Title: Zymomonas mobilis ZMO0753, Glutaredoxin

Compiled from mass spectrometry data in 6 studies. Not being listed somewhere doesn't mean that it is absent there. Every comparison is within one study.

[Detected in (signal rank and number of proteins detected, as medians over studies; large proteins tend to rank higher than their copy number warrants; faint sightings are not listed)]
* cultured cells	rank 340 of 1500 (6 studies, 250 to 580)

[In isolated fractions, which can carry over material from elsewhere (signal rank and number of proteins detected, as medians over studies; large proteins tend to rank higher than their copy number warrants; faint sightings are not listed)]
* cultured cells, culture medium	rank 260 of 1200 (1 study)

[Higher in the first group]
* Zymomonas mobilis ZM4 cultures in minimal glucose medium; oxygen exposure for 15 min vs anaerobic time zero: 1.6-fold (n=3)
* Zymomonas mobilis ZM4 cultures in minimal glucose medium; oxygen exposure for 30 min vs anaerobic time zero: 2-fold (n=3)
* Zymomonas mobilis ZM4 cultures in minimal glucose medium; oxygen exposure for 60 min vs anaerobic time zero: 2.2-fold (n=3)
* Zymomonas mobilis ZM4 cultures in minimal glucose medium; oxygen exposure for 120 min vs anaerobic time zero: 2.1-fold (n=3)
* cell pellets of Zymomonas mobilis ZM4 expressing Caulobacter crescentus glycosyl hydrolase GH3; cellobiose-adapted growth vs glucose growth: 2-fold (n=3)
* cell pellets of Zymomonas mobilis ZM4 expressing Caulobacter crescentus glycosyl hydrolase GH3; sucrose-adapted growth vs glucose growth: 1.6-fold (n=3)
* extracellular fraction (culture supernatant) of Zymomonas mobilis ZM4 expressing Caulobacter crescentus glycosyl hydrolase GH3; cellobiose-adapted growth vs glucose growth: 3-fold (n=3)
* extracellular fraction (culture supernatant) of Zymomonas mobilis ZM4 expressing Caulobacter crescentus glycosyl hydrolase GH3; sucrose-adapted growth vs glucose growth: 2.1-fold (n=3)
* Zymomonas mobilis ZM4 cells grown in rich medium with glucose; aerobic vs anaerobic growth, rich medium, growth phase: 2.7-fold (n=3)
* Zymomonas mobilis ZM4 cells grown in rich medium with glucose; aerobic vs anaerobic growth, rich medium, stationary phase: 4.3-fold (n=3)
* Zymomonas mobilis ZM4 cultures grown anaerobically; 25% hydrolysate vs minimal medium: 1.7-fold (n=3)
* Zymomonas mobilis ZM4 cultures grown anaerobically; 50% hydrolysate vs minimal medium: 1.7-fold (n=3)
* Zymomonas mobilis ZM4 cultures grown anaerobically; 100% hydrolysate vs minimal medium: 1.8-fold (n=3)
* Zymomonas mobilis ZM4 cultures grown anaerobically; 0.8 M ethanol vs untreated minimal medium: 1.7-fold (n=3); this study has 2 more such comparisons